ftcd.L Formimidoyltransferase-cyclodeaminase in Xenopus laevis

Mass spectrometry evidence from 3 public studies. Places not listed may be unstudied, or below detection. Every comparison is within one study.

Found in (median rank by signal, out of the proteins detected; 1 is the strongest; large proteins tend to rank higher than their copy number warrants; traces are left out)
oocytes  #130 of 5100 (1 study)
animal cap blastomeres  #87 of 740 (1 study)

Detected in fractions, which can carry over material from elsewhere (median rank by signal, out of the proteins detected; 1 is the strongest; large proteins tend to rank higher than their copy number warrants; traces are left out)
egg extract, sucrose gradient fraction  #200 of 2000 (1 study)